## SAUSA300_0657 (DUF402 domain-containing protein), Staphylococcus aureus

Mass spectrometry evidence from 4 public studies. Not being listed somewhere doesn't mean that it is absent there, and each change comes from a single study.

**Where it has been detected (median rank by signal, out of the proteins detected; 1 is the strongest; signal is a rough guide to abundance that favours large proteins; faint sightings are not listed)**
- cultured cells — #780 of 1600 (2 studies, 740 to 830)

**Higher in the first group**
- 16 h vs 3 h of growth — cells of Staphylococcus aureus USA300 LAC grown in TSB — 1.7× (n=4)
- cefazolin (16 µg/mL) vs untreated — Staphylococcus aureus USA300 JE2 cultures in BHI broth — 1.7× (n=3)

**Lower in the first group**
- 6 µM L15 (5 h) vs DMSO — Staphylococcus aureus USA300 Lac (JE2) cells — 1.7× (n=4)